ARG8 – Acetylornithine aminotransferase, mitochondrial in Candida albicans

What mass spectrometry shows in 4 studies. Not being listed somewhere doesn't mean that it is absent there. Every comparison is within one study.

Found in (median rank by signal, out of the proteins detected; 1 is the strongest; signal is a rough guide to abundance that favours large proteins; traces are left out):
bone marrow-derived macrophages (Mus musculus with Candida albicans): no. 2500 of 9300 (1 study)
cultured cells: no. 1900 of 3600 (3 studies, 1300 to 2300)

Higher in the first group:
gid5 deletion vs wild type — Candida albicans cells — 1.7-fold (n=3)
15 min copper stress vs before copper, wild type — Candida albicans cells — 1.7-fold (n=3)

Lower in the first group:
Spider medium vs YNB minimal medium — Candida albicans SC5314 cells — 1.9-fold (n=4)